Title: APOA4 (Apolipoprotein A-IV), Felis catus

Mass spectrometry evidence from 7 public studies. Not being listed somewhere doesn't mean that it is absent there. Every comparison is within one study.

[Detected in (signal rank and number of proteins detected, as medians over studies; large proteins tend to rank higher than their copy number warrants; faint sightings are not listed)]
- blood serum: rank 16 of 860 (2 studies, 11 to 22)
- renal medulla: rank 79 of 2400 (1 study)
- connective tissue: rank 72 of 1800 (1 study)
- renal cortex: rank 190 of 2600 (1 study)
- blood: rank 29 of 55 (1 study)
- adipose tissue: rank 130 of 350 (1 study)
- skeletal muscle: rank 940 of 2100 (1 study)
- oocytes: rank 1400 of 3200 (1 study)

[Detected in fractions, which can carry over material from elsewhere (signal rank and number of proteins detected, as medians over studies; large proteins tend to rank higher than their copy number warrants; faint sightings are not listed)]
- kidney, amyloid fibril extract: rank 3 of 390 (1 study)